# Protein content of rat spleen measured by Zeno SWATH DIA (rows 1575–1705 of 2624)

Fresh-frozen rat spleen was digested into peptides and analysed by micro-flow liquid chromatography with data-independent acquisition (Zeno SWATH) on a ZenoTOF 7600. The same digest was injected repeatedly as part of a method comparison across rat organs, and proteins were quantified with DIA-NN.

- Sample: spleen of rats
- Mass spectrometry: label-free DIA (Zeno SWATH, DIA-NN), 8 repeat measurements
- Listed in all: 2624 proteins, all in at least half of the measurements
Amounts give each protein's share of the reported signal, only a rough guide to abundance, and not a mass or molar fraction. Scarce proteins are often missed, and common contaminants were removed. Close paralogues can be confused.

{"Symbol": "Hcfc2", "Protein": "Host cell factor 2", "Abundance (ppm)": 51, "Detected in": "8/8"}
{"Symbol": "Hdhd2", "Protein": "Haloacid dehalogenase-like hydrolase domain-containing protein 2", "Abundance (ppm)": 51, "Detected in": "8/8"}
{"Symbol": "Mbl2", "Protein": "Mannose-binding protein C", "Abundance (ppm)": 51, "Detected in": "8/8"}
{"Symbol": "Kcnab2", "Protein": "Voltage-gated potassium channel subunit beta-2", "Abundance (ppm)": 50, "Detected in": "8/8"}
{"Symbol": "Cdc42bpb", "Protein": "Serine/threonine-protein kinase MRCK beta", "Abundance (ppm)": 50, "Detected in": "8/8"}
{"Symbol": "Gstm5", "Protein": "Glutathione S-transferase Mu 5", "Abundance (ppm)": 50, "Detected in": "8/8"}
{"Symbol": "Cxadr", "Protein": "Coxsackievirus and adenovirus receptor homolog", "Abundance (ppm)": 50, "Detected in": "8/8"}
{"Symbol": "Il18", "Protein": "Interleukin-18", "Abundance (ppm)": 50, "Detected in": "8/8"}
{"Symbol": "Stat5b", "Protein": "Signal transducer and activator of transcription 5B", "Abundance (ppm)": 50, "Detected in": "8/8"}
{"Symbol": "Tiprl", "Protein": "TIP41-like protein", "Abundance (ppm)": 50, "Detected in": "8/8"}
{"Symbol": "Np4", "Protein": "Defensin alpha 4", "Abundance (ppm)": 50, "Detected in": "8/8"}
{"Symbol": "Armc10", "Protein": "Armadillo repeat-containing protein 10", "Abundance (ppm)": 50, "Detected in": "8/8"}
{"Symbol": "Acy3", "Protein": "N-acyl-aromatic-L-amino acid amidohydrolase (carboxylate-forming)", "Abundance (ppm)": 50, "Detected in": "8/8"}
{"Symbol": "Brox", "Protein": "BRO1 domain-containing protein BROX", "Abundance (ppm)": 50, "Detected in": "8/8"}
{"Symbol": "Usp15", "Protein": "Ubiquitin carboxyl-terminal hydrolase 15", "Abundance (ppm)": 50, "Detected in": "8/8"}
{"Symbol": "Pmpcb", "Protein": "Mitochondrial-processing peptidase subunit beta", "Abundance (ppm)": 50, "Detected in": "8/8"}
{"Symbol": "Cmas", "Protein": "N-acylneuraminate cytidylyltransferase", "Abundance (ppm)": 50, "Detected in": "8/8"}
{"Symbol": "Mta1", "Protein": "Metastasis-associated protein MTA1", "Abundance (ppm)": 50, "Detected in": "8/8"}
{"Symbol": "Ikbkg", "Protein": "NF-kappa-B essential modulator", "Abundance (ppm)": 50, "Detected in": "8/8"}
{"Symbol": "Tollip", "Protein": "Toll-interacting protein", "Abundance (ppm)": 50, "Detected in": "8/8"}
{"Symbol": "Yipf4", "Protein": "Protein YIPF4", "Abundance (ppm)": 50, "Detected in": "8/8"}
{"Symbol": "Cpped1", "Protein": "Serine/threonine-protein phosphatase CPPED1", "Abundance (ppm)": 50, "Detected in": "8/8"}
{"Symbol": "Nrdc", "Protein": "Nardilysin", "Abundance (ppm)": 50, "Detected in": "8/8"}
{"Symbol": "Gtf2f2", "Protein": "General transcription factor IIF subunit 2", "Abundance (ppm)": 50, "Detected in": "8/8"}
{"Symbol": "Fdps", "Protein": "Farnesyl pyrophosphate synthase", "Abundance (ppm)": 50, "Detected in": "8/8"}
{"Symbol": "Limd1", "Protein": "LIM domain-containing protein 1", "Abundance (ppm)": 49, "Detected in": "8/8"}
{"Symbol": "Tubg1", "Protein": "Tubulin gamma-1 chain", "Abundance (ppm)": 49, "Detected in": "8/8"}
{"Symbol": "Elp1", "Protein": "Elongator complex protein 1", "Abundance (ppm)": 49, "Detected in": "8/8"}
{"Symbol": "Pter", "Protein": "N-acetyltaurine hydrolase", "Abundance (ppm)": 49, "Detected in": "8/8"}
{"Symbol": "Snapin", "Protein": "SNARE-associated protein Snapin", "Abundance (ppm)": 49, "Detected in": "8/8"}
{"Symbol": "Chmp5", "Protein": "Charged multivesicular body protein 5", "Abundance (ppm)": 49, "Detected in": "8/8"}
{"Symbol": "Acsl5", "Protein": "Long-chain-fatty-acid--CoA ligase 5", "Abundance (ppm)": 49, "Detected in": "8/8"}
{"Symbol": "Copg2", "Protein": "Coatomer subunit gamma-2", "Abundance (ppm)": 49, "Detected in": "8/8"}
{"Symbol": "Htra4", "Protein": "Serine protease HTR4", "Abundance (ppm)": 48, "Detected in": "5/8"}
{"Symbol": "Amdhd2", "Protein": "N-acetylglucosamine-6-phosphate deacetylase", "Abundance (ppm)": 48, "Detected in": "8/8"}
{"Symbol": "Ciapin1", "Protein": "Anamorsin", "Abundance (ppm)": 48, "Detected in": "8/8"}
{"Symbol": "Ptpn23", "Protein": "Tyrosine-protein phosphatase non-receptor type 23", "Abundance (ppm)": 48, "Detected in": "8/8"}
{"Symbol": "Stat3", "Protein": "Signal transducer and activator of transcription 3", "Abundance (ppm)": 48, "Detected in": "8/8"}
{"Symbol": "Ripk3", "Protein": "Receptor-interacting serine/threonine-protein kinase 3", "Abundance (ppm)": 48, "Detected in": "8/8"}
{"Symbol": "Bpnt1", "Protein": "3'(2'),5'-bisphosphate nucleotidase 1", "Abundance (ppm)": 48, "Detected in": "8/8"}
{"Symbol": "Kyat1", "Protein": "Kynurenine--oxoglutarate transaminase 1", "Abundance (ppm)": 48, "Detected in": "8/8"}
{"Symbol": "Ppm1f", "Protein": "Protein phosphatase 1F", "Abundance (ppm)": 48, "Detected in": "8/8"}
{"Symbol": "Gatm", "Protein": "Glycine amidinotransferase, mitochondrial", "Abundance (ppm)": 48, "Detected in": "7/8"}
{"Symbol": "Srsf9", "Protein": "Serine/arginine-rich splicing factor 9", "Abundance (ppm)": 48, "Detected in": "8/8"}
{"Symbol": "Aoc3", "Protein": "Amine oxidase [copper-containing] 3", "Abundance (ppm)": 48, "Detected in": "8/8"}
{"Symbol": "Fis1", "Protein": "Mitochondrial fission 1 protein", "Abundance (ppm)": 47, "Detected in": "8/8"}
{"Symbol": "Zbtb7a", "Protein": "Zinc finger and BTB domain-containing protein 7A", "Abundance (ppm)": 47, "Detected in": "8/8"}
{"Symbol": "Golga4", "Protein": "Golgin subfamily A member 4", "Abundance (ppm)": 47, "Detected in": "8/8"}
{"Symbol": "Pfn2", "Protein": "Profilin-2", "Abundance (ppm)": 47, "Detected in": "8/8"}
{"Symbol": "Ilkap", "Protein": "Integrin-linked kinase-associated serine/threonine phosphatase 2C", "Abundance (ppm)": 47, "Detected in": "8/8"}
{"Symbol": "Fkbp8", "Protein": "Peptidyl-prolyl cis-trans isomerase FKBP8", "Abundance (ppm)": 47, "Detected in": "8/8"}
{"Symbol": "Ccdc90b", "Protein": "Coiled-coil domain-containing protein 90B, mitochondrial", "Abundance (ppm)": 47, "Detected in": "8/8"}
{"Symbol": "Arfip1", "Protein": "Arfaptin-1", "Abundance (ppm)": 47, "Detected in": "8/8"}
{"Symbol": "Rnaseh2a", "Protein": "Ribonuclease H2 subunit A", "Abundance (ppm)": 47, "Detected in": "8/8"}
{"Symbol": "Sccpdh", "Protein": "Saccharopine dehydrogenase-like oxidoreductase", "Abundance (ppm)": 47, "Detected in": "8/8"}
{"Symbol": "Setd3", "Protein": "Actin-histidine N-methyltransferase", "Abundance (ppm)": 47, "Detected in": "8/8"}
{"Symbol": "Clip2", "Protein": "CAP-Gly domain-containing linker protein 2", "Abundance (ppm)": 47, "Detected in": "8/8"}
{"Symbol": "Hmox2", "Protein": "Heme oxygenase 2", "Abundance (ppm)": 47, "Detected in": "8/8"}
{"Symbol": "Wdr5", "Protein": "WD repeat-containing protein 5", "Abundance (ppm)": 47, "Detected in": "8/8"}
{"Symbol": "Rassf2", "Protein": "Ras association domain-containing protein 2", "Abundance (ppm)": 47, "Detected in": "8/8"}
{"Symbol": "Pole3", "Protein": "DNA polymerase epsilon subunit 3", "Abundance (ppm)": 47, "Detected in": "8/8"}
{"Symbol": "Wasl", "Protein": "Actin nucleation-promoting factor WASL", "Abundance (ppm)": 47, "Detected in": "8/8"}
{"Symbol": "Ambp", "Protein": "Protein AMBP", "Abundance (ppm)": 47, "Detected in": "8/8"}
{"Symbol": "Nostrin", "Protein": "Nostrin", "Abundance (ppm)": 46, "Detected in": "5/8"}
{"Symbol": "Vamp5", "Protein": "Vesicle-associated membrane protein 5", "Abundance (ppm)": 46, "Detected in": "8/8"}
{"Symbol": "Gnl3", "Protein": "Guanine nucleotide-binding protein-like 3", "Abundance (ppm)": 46, "Detected in": "8/8"}
{"Symbol": "Strn3", "Protein": "Striatin-3", "Abundance (ppm)": 46, "Detected in": "8/8"}
{"Symbol": "Ralgapa1", "Protein": "Ral GTPase-activating protein subunit alpha-1", "Abundance (ppm)": 46, "Detected in": "8/8"}
{"Symbol": "Pawr", "Protein": "PRKC apoptosis WT1 regulator protein", "Abundance (ppm)": 46, "Detected in": "8/8"}
{"Symbol": "Pdcl3", "Protein": "Phosducin-like protein 3", "Abundance (ppm)": 46, "Detected in": "8/8"}
{"Symbol": "Cdk5rap2", "Protein": "CDK5 regulatory subunit-associated protein 2", "Abundance (ppm)": 46, "Detected in": "8/8"}
{"Symbol": "Myo9b", "Protein": "Unconventional myosin-IXb", "Abundance (ppm)": 46, "Detected in": "8/8"}
{"Symbol": "Gmppa", "Protein": "Mannose-1-phosphate guanylyltransferase regulatory subunit alpha", "Abundance (ppm)": 46, "Detected in": "8/8"}
{"Symbol": "Etfdh", "Protein": "Electron transfer flavoprotein-ubiquinone oxidoreductase, mitochondrial", "Abundance (ppm)": 46, "Detected in": "8/8"}
{"Symbol": "Serping1", "Protein": "Plasma protease C1 inhibitor", "Abundance (ppm)": 46, "Detected in": "8/8"}
{"Symbol": "Map2k2", "Protein": "Dual specificity mitogen-activated protein kinase kinase 2", "Abundance (ppm)": 46, "Detected in": "8/8"}
{"Symbol": "Isoc1", "Protein": "Isochorismatase domain-containing protein 1", "Abundance (ppm)": 46, "Detected in": "8/8"}
{"Symbol": "Col12a1", "Protein": "Collagen alpha-1(XII) chain", "Abundance (ppm)": 46, "Detected in": "8/8"}
{"Symbol": "Dlg1", "Protein": "Disks large homolog 1", "Abundance (ppm)": 46, "Detected in": "8/8"}
{"Symbol": "Wdr91", "Protein": "WD repeat-containing protein 91", "Abundance (ppm)": 46, "Detected in": "8/8"}
{"Symbol": "Odf2", "Protein": "Outer dense fiber protein 2", "Abundance (ppm)": 45, "Detected in": "8/8"}
{"Symbol": "Nudt9", "Protein": "ADP-ribose pyrophosphatase, mitochondrial", "Abundance (ppm)": 45, "Detected in": "8/8"}
{"Symbol": "Stab2", "Protein": "Stabilin-2", "Abundance (ppm)": 45, "Detected in": "8/8"}
{"Symbol": "Mpi", "Protein": "Mannose-6-phosphate isomerase", "Abundance (ppm)": 45, "Detected in": "8/8"}
{"Symbol": "Gsta6", "Protein": "Glutathione S-transferase A6", "Abundance (ppm)": 45, "Detected in": "8/8"}
{"Symbol": "Ltbp2", "Protein": "Latent-transforming growth factor beta-binding protein 2", "Abundance (ppm)": 45, "Detected in": "7/8"}
{"Symbol": "Trpv2", "Protein": "Transient receptor potential cation channel subfamily V member 2", "Abundance (ppm)": 45, "Detected in": "7/8"}
{"Symbol": "Mb", "Protein": "Myoglobin", "Abundance (ppm)": 45, "Detected in": "8/8"}
{"Symbol": "Slmap", "Protein": "Sarcolemmal membrane-associated protein", "Abundance (ppm)": 45, "Detected in": "8/8"}
{"Symbol": "Mesd", "Protein": "LRP chaperone MESD", "Abundance (ppm)": 45, "Detected in": "8/8"}
{"Symbol": "Itsn1", "Protein": "Intersectin-1", "Abundance (ppm)": 45, "Detected in": "8/8"}
{"Symbol": "Rai14", "Protein": "Ankycorbin", "Abundance (ppm)": 45, "Detected in": "8/8"}
{"Symbol": "Rgs10", "Protein": "Regulator of G-protein signaling 10", "Abundance (ppm)": 45, "Detected in": "8/8"}
{"Symbol": "Asl", "Protein": "Argininosuccinate lyase", "Abundance (ppm)": 45, "Detected in": "8/8"}
{"Symbol": "Pex19", "Protein": "Peroxisomal biogenesis factor 19", "Abundance (ppm)": 45, "Detected in": "8/8"}
{"Symbol": "Fxn", "Protein": "Frataxin, mitochondrial", "Abundance (ppm)": 45, "Detected in": "8/8"}
{"Symbol": "Golim4", "Protein": "Golgi integral membrane protein 4", "Abundance (ppm)": 44, "Detected in": "8/8"}
{"Symbol": "Galt", "Protein": "Galactose-1-phosphate uridylyltransferase", "Abundance (ppm)": 44, "Detected in": "8/8"}
{"Symbol": "Camk1", "Protein": "Calcium/calmodulin-dependent protein kinase type 1", "Abundance (ppm)": 44, "Detected in": "6/8"}
{"Symbol": "Rnf2", "Protein": "E3 ubiquitin-protein ligase RING2", "Abundance (ppm)": 44, "Detected in": "8/8"}
{"Symbol": "Myo1b", "Protein": "Unconventional myosin-Ib", "Abundance (ppm)": 44, "Detected in": "8/8"}
{"Symbol": "Slc30a1", "Protein": "Proton-coupled zinc antiporter SLC30A1", "Abundance (ppm)": 44, "Detected in": "8/8"}
{"Symbol": "Hsd17b12", "Protein": "Very-long-chain 3-oxoacyl-CoA reductase", "Abundance (ppm)": 44, "Detected in": "8/8"}
{"Symbol": "Ppp4r1", "Protein": "Serine/threonine-protein phosphatase 4 regulatory subunit 1", "Abundance (ppm)": 44, "Detected in": "8/8"}
{"Symbol": "Rbm22", "Protein": "Pre-mRNA-splicing factor RBM22", "Abundance (ppm)": 44, "Detected in": "8/8"}
{"Symbol": "Zfr", "Protein": "Zinc finger RNA-binding protein", "Abundance (ppm)": 44, "Detected in": "8/8"}
{"Symbol": "Dcn", "Protein": "Decorin", "Abundance (ppm)": 44, "Detected in": "8/8"}
{"Symbol": "Dnajc2", "Protein": "DnaJ homolog subfamily C member 2", "Abundance (ppm)": 44, "Detected in": "8/8"}
{"Symbol": "Fahd2a", "Protein": "Oxaloacetate tautomerase Fahd2a, mitochondrial", "Abundance (ppm)": 44, "Detected in": "8/8"}
{"Symbol": "Cacna1a", "Protein": "Voltage-dependent P/Q-type calcium channel subunit alpha-1A", "Abundance (ppm)": 44, "Detected in": "6/8"}
{"Symbol": "Sfxn1", "Protein": "Sideroflexin-1", "Abundance (ppm)": 43, "Detected in": "8/8"}
{"Symbol": "Pecr", "Protein": "Peroxisomal trans-2-enoyl-CoA reductase", "Abundance (ppm)": 43, "Detected in": "8/8"}
{"Symbol": "Pdcd2", "Protein": "Programmed cell death protein 2", "Abundance (ppm)": 43, "Detected in": "7/8"}
{"Symbol": "Eif2b3", "Protein": "Translation initiation factor eIF2B subunit gamma", "Abundance (ppm)": 43, "Detected in": "8/8"}
{"Symbol": "Irf2bpl", "Protein": "Probable E3 ubiquitin-protein ligase IRF2BPL", "Abundance (ppm)": 43, "Detected in": "8/8"}
{"Symbol": "Srp54", "Protein": "Signal recognition particle subunit SRP54", "Abundance (ppm)": 43, "Detected in": "8/8"}
{"Symbol": "Cstf1", "Protein": "Cleavage stimulation factor subunit 1", "Abundance (ppm)": 43, "Detected in": "8/8"}
{"Symbol": "Plbd2", "Protein": "Putative phospholipase B-like 2", "Abundance (ppm)": 43, "Detected in": "8/8"}
{"Symbol": "Gucy1b1", "Protein": "Guanylate cyclase soluble subunit beta-1", "Abundance (ppm)": 43, "Detected in": "8/8"}
{"Symbol": "Ube2d2", "Protein": "Ubiquitin-conjugating enzyme E2 D2", "Abundance (ppm)": 43, "Detected in": "7/8"}
{"Symbol": "Synj1", "Protein": "Synaptojanin-1", "Abundance (ppm)": 43, "Detected in": "8/8"}
{"Symbol": "Cd4", "Protein": "T-cell surface glycoprotein CD4", "Abundance (ppm)": 43, "Detected in": "8/8"}
{"Symbol": "Vps45", "Protein": "Vacuolar protein sorting-associated protein 45", "Abundance (ppm)": 43, "Detected in": "8/8"}
{"Symbol": "Nup153", "Protein": "Nuclear pore complex protein Nup153", "Abundance (ppm)": 42, "Detected in": "8/8"}
{"Symbol": "Dnmt1", "Protein": "DNA (cytosine-5)-methyltransferase 1", "Abundance (ppm)": 42, "Detected in": "8/8"}
{"Symbol": "Pafah1b3", "Protein": "Platelet-activating factor acetylhydrolase IB subunit alpha1", "Abundance (ppm)": 42, "Detected in": "8/8"}
{"Symbol": "Gne", "Protein": "Bifunctional UDP-N-acetylglucosamine 2-epimerase/N-acetylmannosamine kinase", "Abundance (ppm)": 42, "Detected in": "8/8"}
{"Symbol": "Ero1a", "Protein": "ERO1-like protein alpha", "Abundance (ppm)": 42, "Detected in": "8/8"}
{"Symbol": "Nr3c1", "Protein": "Glucocorticoid receptor", "Abundance (ppm)": 42, "Detected in": "8/8"}
{"Symbol": "Stoml2", "Protein": "Stomatin-like protein 2, mitochondrial", "Abundance (ppm)": 42, "Detected in": "8/8"}
{"Symbol": "Gsk3b", "Protein": "Glycogen synthase kinase-3 beta", "Abundance (ppm)": 42, "Detected in": "8/8"}